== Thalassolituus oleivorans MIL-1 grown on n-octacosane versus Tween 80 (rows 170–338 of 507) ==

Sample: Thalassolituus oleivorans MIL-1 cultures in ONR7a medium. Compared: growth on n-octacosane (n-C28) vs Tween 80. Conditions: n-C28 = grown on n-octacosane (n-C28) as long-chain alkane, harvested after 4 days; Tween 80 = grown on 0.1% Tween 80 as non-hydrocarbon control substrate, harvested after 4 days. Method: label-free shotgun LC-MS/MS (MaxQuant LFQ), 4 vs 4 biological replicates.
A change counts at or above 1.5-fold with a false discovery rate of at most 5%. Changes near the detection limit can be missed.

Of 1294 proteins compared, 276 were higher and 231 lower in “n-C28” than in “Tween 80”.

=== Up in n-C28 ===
{"Symbol": "TOL_1891", "Protein name": "Uncharacterized protein", "Fold change": "2.9×"}
{"Symbol": "TOL_0111", "Protein name": "Phosphatidylserine decarboxylase proenzyme", "Fold change": "2.9×"}
{"Symbol": "TOL_0149", "Protein name": "Outer membrane protein (Porin)", "Fold change": "2.8×"}
{"Symbol": "TOL_1561", "Protein name": "Aldehyde dehydrogenase", "Fold change": "2.8×"}
{"Symbol": "TOL_2002", "Protein name": "Cbb3-type cytochrome c oxidase subunit", "Fold change": "2.8×"}
{"Symbol": "TOL_0192", "Protein name": "Protein kinase putative", "Fold change": "2.7×"}
{"Symbol": "TOL_1246", "Protein name": "Alpha/beta hydrolase fold protein", "Fold change": "2.7×"}
{"Symbol": "TOL_2365", "Protein name": "Methyl-accepting chemotaxis protein", "Fold change": "2.7×"}
{"Symbol": "TOL_0369", "Protein name": "DotU", "Fold change": "2.7×"}
{"Symbol": "TOL_2668", "Protein name": "Glutathione S-transferase", "Fold change": "2.6×"}
{"Symbol": "TOL_1785", "Protein name": "Methyl-accepting chemotaxis protein", "Fold change": "2.6×"}
{"Symbol": "TOL_2616", "Protein name": "RND type efflux pump involved in aminoglycoside resistance", "Fold change": "2.5×"}
{"Symbol": "TOL_0359", "Protein name": "Methyl-accepting chemotaxis protein", "Fold change": "2.5×"}
{"Symbol": "TOL_1239", "Protein name": "3-ketoacyl-(Acyl-carrier-protein) reductase", "Fold change": "2.5×"}
{"Symbol": "TOL_1908", "Protein name": "Methyl-accepting transducer domain-containing protein", "Fold change": "2.5×"}
{"Symbol": "TOL_1486", "Protein name": "Putative CheW protein", "Fold change": "2.4×"}
{"Symbol": "rimO", "Protein name": "Ribosomal protein S12 methylthiotransferase RimO", "Fold change": "2.4×"}
{"Symbol": "TOL_2481", "Protein name": "Purine-binding chemotaxis protein CheW", "Fold change": "2.4×"}
{"Symbol": "TOL_3051", "Protein name": "Porin domain-containing protein", "Fold change": "2.4×"}
{"Symbol": "TOL_1767", "Protein name": "Electron transfer flavoprotein-ubiquinone oxidoreductase", "Fold change": "2.3×"}
{"Symbol": "TOL_3306", "Protein name": "Uncharacterized protein", "Fold change": "2.3×"}
{"Symbol": "TOL_1558", "Protein name": "Uncharacterized protein", "Fold change": "2.3×"}
{"Symbol": "TOL_1047", "Protein name": "Response regulatory domain-containing protein", "Fold change": "2.3×"}
{"Symbol": "TOL_0379", "Protein name": "Type VI secretion ATPase, ClpV1 family", "Fold change": "2.3×"}
{"Symbol": "TOL_0256", "Protein name": "Class I cytochrome c", "Fold change": "2.3×"}
{"Symbol": "TOL_1636", "Protein name": "Citrate synthase", "Fold change": "2.3×"}
{"Symbol": "TOL_1101", "Protein name": "DUF3034 family protein", "Fold change": "2.2×"}
{"Symbol": "TOL_2126", "Protein name": "Outer membrane protein", "Fold change": "2.2×"}
{"Symbol": "thiC", "Protein name": "Phosphomethylpyrimidine synthase", "Fold change": "2.2×"}
{"Symbol": "TOL_3307", "Protein name": "Uncharacterized protein", "Fold change": "2.2×"}
{"Symbol": "TOL_0612", "Protein name": "Superoxide dismutase", "Fold change": "2.2×"}
{"Symbol": "TOL_2596", "Protein name": "Chemotaxis protein", "Fold change": "2.2×"}
{"Symbol": "TOL_0718", "Protein name": "Inner membrane protein yqiK", "Fold change": "2.2×"}
{"Symbol": "TOL_2211", "Protein name": "Serine acetyltransferase", "Fold change": "2.2×"}
{"Symbol": "TOL_2467", "Protein name": "Uncharacterized protein", "Fold change": "2.2×"}
{"Symbol": "TOL_1504", "Protein name": "HTH OST-type domain-containing protein", "Fold change": "2.2×"}
{"Symbol": "TOL_3052", "Protein name": "Phosphate ABC transporter substrate-binding protein", "Fold change": "2.2×"}
{"Symbol": "TOL_1626", "Protein name": "DUF4124 domain-containing protein", "Fold change": "2.1×"}
{"Symbol": "TOL_1848", "Protein name": "Peptidylprolyl isomerase", "Fold change": "2.1×"}
{"Symbol": "TOL_0622", "Protein name": "Uncharacterized protein", "Fold change": "2.1×"}
{"Symbol": "TOL_1795", "Protein name": "ATP-binding protease component ClpA", "Fold change": "2.1×"}
{"Symbol": "TOL_0022", "Protein name": "Lipoprotein", "Fold change": "2.1×"}
{"Symbol": "TOL_0708", "Protein name": "Methyl-accepting chemotaxis protein", "Fold change": "2.1×"}
{"Symbol": "TOL_3035", "Protein name": "Flagellar motor component", "Fold change": "2.1×"}
{"Symbol": "TOL_0401", "Protein name": "Ubiquinol-cytochrome c reductase iron-sulfur subunit", "Fold change": "2.1×"}
{"Symbol": "miaB", "Protein name": "tRNA-2-methylthio-N(6)-dimethylallyladenosine synthase", "Fold change": "2.1×"}
{"Symbol": "TOL_0058", "Protein name": "Transglutaminase-like domain-containing protein", "Fold change": "2.1×"}
{"Symbol": "TOL_2760", "Protein name": "MotA/TolQ/ExbB proton channel family protein", "Fold change": "2.1×"}
{"Symbol": "TOL_2689", "Protein name": "Sodium ion-translocating decarboxylase subunit beta", "Fold change": "2.1×"}
{"Symbol": "TOL_2772", "Protein name": "Iron-dependent alcohol dehydrogenase", "Fold change": "2×"}
{"Symbol": "TOL_0629", "Protein name": "Decarboxylase family protein", "Fold change": "2×"}
{"Symbol": "TOL_0953", "Protein name": "Ancillary SecYEG translocon subunit", "Fold change": "2×"}
{"Symbol": "TOL_2905", "Protein name": "GGDEF domain-containing protein", "Fold change": "2×"}
{"Symbol": "TOL_2486", "Protein name": "Probable two-component sensor", "Fold change": "2×"}
{"Symbol": "TOL_1606", "Protein name": "Biopolymer transport protein", "Fold change": "2×"}
{"Symbol": "metK", "Protein name": "S-adenosylmethionine synthase", "Fold change": "2×"}
{"Symbol": "TOL_0488", "Protein name": "Uncharacterized protein", "Fold change": "2×"}
{"Symbol": "TOL_0524", "Protein name": "Medium-chain-fatty-acid--CoA ligase", "Fold change": "2×"}
{"Symbol": "atpF", "Protein name": "ATP synthase subunit b", "Fold change": "2×"}
{"Symbol": "TOL_0692", "Protein name": "Pilin", "Fold change": "2×"}
{"Symbol": "TOL_0391", "Protein name": "Protein serine/threonine phosphatase", "Fold change": "2×"}
{"Symbol": "TOL_0833", "Protein name": "TPR repeat-containing protein", "Fold change": "2×"}
{"Symbol": "nqrD", "Protein name": "Na(+)-translocating NADH-quinone reductase subunit D", "Fold change": "2×"}
{"Symbol": "rplU", "Protein name": "50S ribosomal protein L21", "Fold change": "1.9×"}
{"Symbol": "TOL_3046", "Protein name": "GTPase", "Fold change": "1.9×"}
{"Symbol": "TOL_0863", "Protein name": "KAP NTPase domain-containing protein", "Fold change": "1.9×"}
{"Symbol": "TOL_0621", "Protein name": "Uncharacterized protein", "Fold change": "1.9×"}
{"Symbol": "TOL_0526", "Protein name": "Enoyl-CoA hydratase/isomerase", "Fold change": "1.9×"}
{"Symbol": "TOL_3659", "Protein name": "FecR protein domain-containing protein", "Fold change": "1.9×"}
{"Symbol": "TOL_0512", "Protein name": "Methyl-accepting chemotaxis sensory transducer", "Fold change": "1.9×"}
{"Symbol": "TOL_3416", "Protein name": "Uncharacterized protein", "Fold change": "1.9×"}
{"Symbol": "TOL_3241", "Protein name": "Type 4 fimbrial biogenesis protein PilN", "Fold change": "1.9×"}
{"Symbol": "rpmA", "Protein name": "50S ribosomal protein L27", "Fold change": "1.9×"}
{"Symbol": "TOL_0119", "Protein name": "Peptidoglycan-binding LysM", "Fold change": "1.9×"}
{"Symbol": "TOL_1607", "Protein name": "TonB C-terminal domain-containing protein", "Fold change": "1.9×"}
{"Symbol": "TOL_0403", "Protein name": "Cytochrome c1", "Fold change": "1.9×"}
{"Symbol": "TOL_1756", "Protein name": "Type II secretion system protein L", "Fold change": "1.9×"}
{"Symbol": "rplL", "Protein name": "50S ribosomal protein L7/L12", "Fold change": "1.9×"}
{"Symbol": "TOL_3681", "Protein name": "Uncharacterized protein", "Fold change": "1.9×"}
{"Symbol": "secY", "Protein name": "Protein translocase subunit SecY", "Fold change": "1.9×"}
{"Symbol": "TOL_1100", "Protein name": "Signal transduction protein", "Fold change": "1.9×"}
{"Symbol": "oadG", "Protein name": "Probable oxaloacetate decarboxylase gamma chain", "Fold change": "1.9×"}
{"Symbol": "TOL_1604", "Protein name": "Biopolymer transport protein", "Fold change": "1.9×"}
{"Symbol": "TOL_0023", "Protein name": "Alpha/beta hydrolase fold protein", "Fold change": "1.9×"}
{"Symbol": "TOL_1593", "Protein name": "VWFA domain-containing protein", "Fold change": "1.9×"}

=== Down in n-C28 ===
{"Gene name": "TOL_3193", "Protein name": "Alkyl hydroperoxide reductase subunit F", "Fold change": "2.5×"}
{"Gene name": "TOL_2099", "Protein name": "Acyl-CoA thioesterase II", "Fold change": "2.4×"}
{"Gene name": "rpmE", "Protein name": "50S ribosomal protein L31", "Fold change": "2.4×"}
{"Gene name": "TOL_1571", "Protein name": "Peptidase M14 domain-containing protein", "Fold change": "2.4×"}
{"Gene name": "TOL_1270", "Protein name": "Nitroreductase", "Fold change": "2.4×"}
{"Gene name": "hisD", "Protein name": "Histidinol dehydrogenase", "Fold change": "2.3×"}
{"Gene name": "TOL_1460", "Protein name": "Late embryogenesis abundant protein", "Fold change": "2.3×"}
{"Gene name": "TOL_3109", "Protein name": "Ribonucleases G and E", "Fold change": "2.3×"}
{"Gene name": "TOL_1006", "Protein name": "Ferrous iron transport protein B", "Fold change": "2.3×"}
{"Gene name": "TOL_1417", "Protein name": "Uncharacterized protein", "Fold change": "2.3×"}
{"Gene name": "TOL_0960", "Protein name": "Import inner membrane translocase subunit Tim44", "Fold change": "2.3×"}
{"Gene name": "TOL_3235", "Protein name": "SPOR domain-containing protein", "Fold change": "2.3×"}
{"Gene name": "TOL_0047", "Protein name": "Short-chain alcohol dehydrogenase-like protein", "Fold change": "2.3×"}
{"Gene name": "ureC", "Protein name": "Urease subunit alpha", "Fold change": "2.3×"}
{"Gene name": "TOL_3624", "Protein name": "Signal transduction histidine kinase", "Fold change": "2.2×"}
{"Gene name": "TOL_1208", "Protein name": "Multidrug resistance protein", "Fold change": "2.2×"}
{"Gene name": "TOL_2352", "Protein name": "FeS assembly SUF system protein SufT", "Fold change": "2.2×"}
{"Gene name": "TOL_0650", "Protein name": "Anthranilate synthase component II", "Fold change": "2.2×"}
{"Gene name": "TOL_2776", "Protein name": "Deoxyribodipyrimidine photolyase-related protein", "Fold change": "2.2×"}
{"Gene name": "TOL_1187", "Protein name": "VWFA domain-containing protein", "Fold change": "2.2×"}
{"Gene name": "TOL_2420", "Protein name": "Adenine deaminase", "Fold change": "2.2×"}
{"Gene name": "gshB", "Protein name": "Glutathione synthetase", "Fold change": "2.1×"}
{"Gene name": "TOL_2474", "Protein name": "Bacterioferritin comigratory protein", "Fold change": "2.1×"}
{"Gene name": "TOL_3145", "Protein name": "3,4-dihydroxy-2-butanone 4-phosphate synthase", "Fold change": "2.1×"}
{"Gene name": "TOL_2347", "Protein name": "FeS assembly protein SufB", "Fold change": "2.1×"}
{"Gene name": "TOL_2764", "Protein name": "TonB-dependent receptor", "Fold change": "2.1×"}
{"Gene name": "TOL_0683", "Protein name": "FMN-binding domain-containing protein", "Fold change": "2.1×"}
{"Gene name": "TOL_2472", "Protein name": "Ribonucleotide-diphosphate reductase beta subunit", "Fold change": "2.1×"}
{"Gene name": "TOL_3305", "Protein name": "Alcohol dehydrogenase GroES-like domain family", "Fold change": "2.1×"}
{"Gene name": "bioA", "Protein name": "Adenosylmethionine-8-amino-7-oxononanoate aminotransferase", "Fold change": "2.1×"}
{"Gene name": "htpG", "Protein name": "Chaperone protein HtpG", "Fold change": "2.1×"}
{"Gene name": "TOL_2685", "Protein name": "Amidotransferase", "Fold change": "2.1×"}
{"Gene name": "TOL_0677", "Protein name": "dTDP-4-dehydrorhamnose reductase", "Fold change": "2.1×"}
{"Gene name": "TOL_3143", "Protein name": "Riboflavin biosynthesis protein RibD", "Fold change": "2.1×"}
{"Gene name": "TOL_0544", "Protein name": "Iron permease FTR1/Cytochrome c domain protein", "Fold change": "2.1×"}
{"Gene name": "TOL_0881", "Protein name": "Putative ABC-type multidrug transport system,ATPase and permease component", "Fold change": "2×"}
{"Gene name": "TOL_3559", "Protein name": "Delta-aminolevulinic acid dehydratase", "Fold change": "2×"}
{"Gene name": "TOL_0044", "Protein name": "Oxidoreductase, short chain dehydrogenase/reductase family", "Fold change": "2×"}
{"Gene name": "pdxH", "Protein name": "Pyridoxine/pyridoxamine 5-phosphate oxidase", "Fold change": "2×"}
{"Gene name": "hslO", "Protein name": "33 kDa chaperonin", "Fold change": "2×"}
{"Gene name": "TOL_1191", "Protein name": "MoxR-like ATPase", "Fold change": "2×"}
{"Gene name": "TOL_1110", "Protein name": "Deoxyguanosinetriphosphate triphosphohydrolase", "Fold change": "2×"}
{"Gene name": "TOL_0946", "Protein name": "Transcriptional Regulator, BadM/Rrf2 family protein", "Fold change": "2×"}
{"Gene name": "TOL_2153", "Protein name": "Lipoprotein", "Fold change": "2×"}
{"Gene name": "rnc", "Protein name": "Ribonuclease 3", "Fold change": "1.9×"}
{"Gene name": "folE", "Protein name": "GTP cyclohydrolase 1", "Fold change": "1.9×"}
{"Gene name": "nusB", "Protein name": "N utilization substance protein B homolog", "Fold change": "1.9×"}
{"Gene name": "TOL_2471", "Protein name": "Ribonucleoside-diphosphate reductase", "Fold change": "1.9×"}
{"Gene name": "TOL_2774", "Protein name": "3-hydroxyacyl-CoA dehydrogenase", "Fold change": "1.9×"}
{"Gene name": "TOL_2371", "Protein name": "Oxidoreductase FAD/NAD(P)-binding subunit", "Fold change": "1.9×"}
{"Gene name": "trpB", "Protein name": "Tryptophan synthase beta chain", "Fold change": "1.9×"}
{"Gene name": "TOL_0591", "Protein name": "SpoVR family protein", "Fold change": "1.9×"}
{"Gene name": "TOL_1176", "Protein name": "Transcriptional regulator", "Fold change": "1.9×"}
{"Gene name": "TOL_1411", "Protein name": "Antiporter inner membrane", "Fold change": "1.9×"}
{"Gene name": "TOL_1188", "Protein name": "von Willebrand factor A", "Fold change": "1.9×"}
{"Gene name": "TOL_2165", "Protein name": "Membrane-fusion protein", "Fold change": "1.9×"}
{"Gene name": "ectC", "Protein name": "L-ectoine synthase", "Fold change": "1.9×"}
{"Gene name": "truD", "Protein name": "tRNA pseudouridine synthase D", "Fold change": "1.9×"}
{"Gene name": "sucC", "Protein name": "Succinyl-CoA ligase", "Fold change": "1.9×"}
{"Gene name": "grpE", "Protein name": "Protein GrpE", "Fold change": "1.9×"}
{"Gene name": "TOL_1415", "Protein name": "Flagellar protein FliT", "Fold change": "1.9×"}
{"Gene name": "der", "Protein name": "GTPase Der", "Fold change": "1.9×"}
{"Gene name": "queF", "Protein name": "NADPH-dependent 7-cyano-7-deazaguanine reductase", "Fold change": "1.9×"}
{"Gene name": "TOL_3704", "Protein name": "Chromosome partitioning protein Spo0J", "Fold change": "1.9×"}
{"Gene name": "gshA", "Protein name": "Glutamate--cysteine ligase", "Fold change": "1.8×"}
{"Gene name": "trpD", "Protein name": "Anthranilate phosphoribosyltransferase", "Fold change": "1.8×"}
{"Gene name": "ccmG", "Protein name": "Periplasmic thioredoxin of cytochrome c-type biogenesis, subunit CcmG", "Fold change": "1.8×"}
{"Gene name": "tatA", "Protein name": "Sec-independent protein translocase protein TatA", "Fold change": "1.8×"}
{"Gene name": "TOL_1186", "Protein name": "DUF7939 domain-containing protein", "Fold change": "1.8×"}
{"Gene name": "TOL_2696", "Protein name": "DNA recombination protein RmuC", "Fold change": "1.8×"}
{"Gene name": "TOL_3160", "Protein name": "23S rRNA methyltransferase", "Fold change": "1.8×"}
{"Gene name": "TOL_2424", "Protein name": "Isocitrate lyase", "Fold change": "1.8×"}
{"Gene name": "TOL_0175", "Protein name": "SpoT gene product", "Fold change": "1.8×"}
{"Gene name": "TOL_3174", "Protein name": "Carbonic anhydrase", "Fold change": "1.8×"}
{"Gene name": "TOL_1992", "Protein name": "DUF3127 domain-containing protein", "Fold change": "1.8×"}
{"Gene name": "TOL_0137", "Protein name": "Cell division ABC transporter, ATP-binding protein FtsE", "Fold change": "1.8×"}
{"Gene name": "TOL_2770", "Protein name": "Aldehyde dehydrogenase", "Fold change": "1.8×"}
{"Gene name": "TOL_3641", "Protein name": "Regulator of sigma D", "Fold change": "1.7×"}
{"Gene name": "TOL_0757", "Protein name": "DUF924 domain-containing protein", "Fold change": "1.7×"}
{"Gene name": "TOL_0741", "Protein name": "Succinylglutamate desuccinylase/aspartoacylase", "Fold change": "1.7×"}
{"Gene name": "purT", "Protein name": "Phosphoribosylglycinamide formyltransferase 2", "Fold change": "1.7×"}
{"Gene name": "argB", "Protein name": "Acetylglutamate kinase", "Fold change": "1.7×"}
{"Gene name": "TOL_0264", "Protein name": "Dihydroorotase-like protein", "Fold change": "1.7×"}
{"Gene name": "argA", "Protein name": "Amino-acid acetyltransferase", "Fold change": "1.7×"}